== Rattus norvegicus Bst2 Bone marrow stromal antigen 2 ==

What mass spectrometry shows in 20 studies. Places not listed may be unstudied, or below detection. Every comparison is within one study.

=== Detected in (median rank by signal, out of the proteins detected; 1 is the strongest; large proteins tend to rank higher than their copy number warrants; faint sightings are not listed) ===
- lung: rank 1000 of 7600 (2 studies, 720 to 1300)
- heart: rank 1400 of 4400 (5 studies, 980 to 3600)
- liver: rank 1300 of 3500 (4 studies, 1000 to 1400)
- cultured neuronal cells: rank 1900 of 6300 (1 study)
- left ventricle: rank 1800 of 5400 (1 study)
- Sertoli cells: rank 1700 of 4400 (1 study)
- kidney: rank 2500 of 7600 (2 studies, 1500 to 3500)
- R28 cells: rank 1900 of 4200 (1 study)
- right ventricle: rank 2400 of 5300 (1 study)
- spermatids: rank 2200 of 4200 (1 study)
- right atrium: rank 3100 of 5700 (1 study)
- cardiomyocytes: rank 3100 of 5500 (1 study)
- left atrium: rank 3500 of 5600 (1 study)
- neurointermediate lobe of pituitary: rank 4700 of 6800 (1 study)

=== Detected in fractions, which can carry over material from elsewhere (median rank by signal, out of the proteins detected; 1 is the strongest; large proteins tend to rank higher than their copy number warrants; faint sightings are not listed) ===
- liver, microsomes: rank 590 of 5400 (1 study)

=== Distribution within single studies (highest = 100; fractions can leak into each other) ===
- lung 100, kidney 13
- microvascular fragment spheroids 100, angiotumoroids 25

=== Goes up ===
- hippocampus of young (1.5-month-old) male rats | NHE6 knockout vs wild type | 1.4x (n=7)
- hippocampus of 8.5-month-old male rats | NHE6 knockout vs wild type | 3.3x (n=7)

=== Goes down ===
- angiotumoroids of primary rat breast tumor cells co-cultured with adipose-derived microvascular fragments in low-attachment culture vs spheroids of rat adipose-derived microvascular fragments grown in low-attachment culture | angiotumoroid (tumor cells plus microvascular fragments) vs microvascular fragment spheroid | 4x (n=4)

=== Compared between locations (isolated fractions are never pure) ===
- Rattus norvegicus | lung vs kidney | 7.2x higher (n=4)
- Rattus norvegicus | testis vs liver, both fresh frozen | 5.1x lower (n=4)